# MAOA (Amine oxidase), Macaca mulatta

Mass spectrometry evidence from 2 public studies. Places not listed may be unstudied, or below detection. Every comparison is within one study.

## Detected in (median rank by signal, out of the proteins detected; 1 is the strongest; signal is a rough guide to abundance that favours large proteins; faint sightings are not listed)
• duodenum — #160 of 5900 (1 study)
• liver — #200 of 4900 (1 study)
• thyroid gland — #250 of 5000 (1 study)
• lung — #300 of 6200 (1 study)
• adrenal gland — #330 of 7100 (1 study)
• pancreas — #340 of 5300 (1 study)
• ileocecum — #350 of 5300 (1 study)
• hypothalamus — #430 of 6100 (1 study)
• cecum — #460 of 6500 (1 study)
• heart — #370 of 3300 (1 study)
• frontal pole — #520 of 6000 (1 study)
• stomach — #640 of 6600 (1 study)
• femoral artery — #480 of 3500 (1 study)
• kidney — #670 of 5900 (1 study)
• femoral vein — #500 of 3300 (1 study)
• aortic arch — #700 of 4800 (1 study)
• superior temporal gyrus — #800 of 6000 (1 study)
• carotid artery — #700 of 4500 (1 study)
• fallopian tube — #880 of 6400 (1 study)
• supramarginal gyrus — #880 of 6200 (1 study)
• uterus — #810 of 4800 (1 study)
• hippocampus — #900 of 5800 (1 study)
• thymus — #1100 of 6800 (1 study)
• pituitary gland — #1200 of 7200 (1 study)
• skeletal muscle — #660 of 2000 (1 study)
• ovary — #1200 of 4400 (1 study)
• entorhinal cortex — #700 of 1300 (1 study)
• skin of back — #1500 of 5300 (1 study)
• facial skin — #1300 of 3400 (1 study)
• spleen — #1900 of 6400 (1 study)